**PA1011 Outer membrane protein assembly factor BamC, Pseudomonas aeruginosa**

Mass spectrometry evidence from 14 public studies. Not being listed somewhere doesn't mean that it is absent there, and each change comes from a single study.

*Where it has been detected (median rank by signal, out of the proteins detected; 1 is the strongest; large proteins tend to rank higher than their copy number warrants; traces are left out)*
  cultured cells [no. 280 of 2800 (10 studies, middle half 240 to 420)]
  intracellular in epithelial cells (Pseudomonas aeruginosa with Homo sapiens) [no. 500 of 4200 (1 study)]
  cultured cells (Pseudomonas aeruginosa with Pseudomonas phage phiKZ) [no. 610 of 3000 (2 studies, 390 to 830)]
  cultured cells (Pseudomonas aeruginosa with Pseudomonas phage WCHPA-P1) [no. 1100 of 3400 (1 study)]

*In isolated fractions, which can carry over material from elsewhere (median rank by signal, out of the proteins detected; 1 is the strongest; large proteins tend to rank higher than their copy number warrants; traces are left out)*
  cultured cells, membranes [no. 99 of 430 (1 study)]
  cultured cells, extracellular vesicles [no. 190 of 1500 (2 studies, 92 to 280)]

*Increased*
  carbenicillin (4 h) vs untreated 4 h control, in Pseudomonas aeruginosa clinical isolate LESB58 grown in cation-adjusted Mueller-Hinton broth: 1.6× (n=4)